Title: CE 22:0

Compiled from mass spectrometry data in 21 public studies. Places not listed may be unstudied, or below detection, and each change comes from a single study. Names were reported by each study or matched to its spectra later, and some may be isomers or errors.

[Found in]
blood plasma (Homo sapiens) [5 studies]
blood plasma (Mus musculus) [3 studies]
liver (Mus musculus) [3 studies]
ear skin (Mus musculus) [2 studies]
HEK293T cells (Homo sapiens) [1 study]
umbilical cord blood plasma (Homo sapiens) [1 study]
A549 cells (Homo sapiens) [1 study]
MIA PaCa-2 cells (Homo sapiens) [1 study]
adrenal gland (Mus musculus) [1 study]
testis (Mus musculus) [1 study]
heart (Mus musculus) [1 study]
bone marrow-derived macrophages (Mus musculus) [1 study]
liver tumor (Mus musculus) [1 study]
heart ventricle (Mus musculus) [1 study]
white adipose tissue (Myotis lucifugus) [1 study]

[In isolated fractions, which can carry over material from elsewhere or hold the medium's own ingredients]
SH-SY5Y cells, endolysosomes (Homo sapiens) [1 study]
kidney cortex, mitochondria (Rattus norvegicus) [1 study]

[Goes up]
bone marrow-derived macrophages from male C57BL/6J mice; TLR3 ligand (48 h) vs no ligand, both preloaded with acetylated LDL: 2× (n=4)
bone marrow-derived macrophages from male C57BL/6J mice; TLR7 ligand (48 h) vs no ligand, both preloaded with acetylated LDL: 1.5× (n=4)
bone marrow-derived macrophages differentiated in culture from C57BL/6J mice; TLR3 ligand (24 h) vs untreated: quantified only in TLR3 24 h (n=4)
bone marrow-derived macrophages from C57BL/6J mice, IFNAR knockout; TLR4 ligand plus interferon-gamma vs untreated, in IFNAR knockout cells: 1.6× (n=4)
liver of adult male C57BL/6JRcc mice; high-fat diet vs control diet after lactation, control diet from mother and during lactation: 2.1× (n=3)

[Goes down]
human A549 lung cancer cells with doxycycline-inducible NRF2 shRNA and rescue construct; doxycycline vs no doxycycline, luciferase construct: 1.9× (n=4)
blood plasma of adult male FVB/NJ mice; streptozotocin-induced diabetes (16 weeks) vs non-diabetic vehicle: 1.7× (n=6)
bone marrow-derived macrophages from C57BL/6J mice, IFNAR knockout; TLR4 ligand vs untreated, in IFNAR knockout cells: quantified only in untreated (n=4)
ear skin of mice at 10 weeks of age; Spade vs wild type at 10 weeks: 4.4× (n=3)
ventricles of 26-week-old male mice; dilated cardiomyopathy vs non-transgenic, both on standard chow: 1.6× (n=7)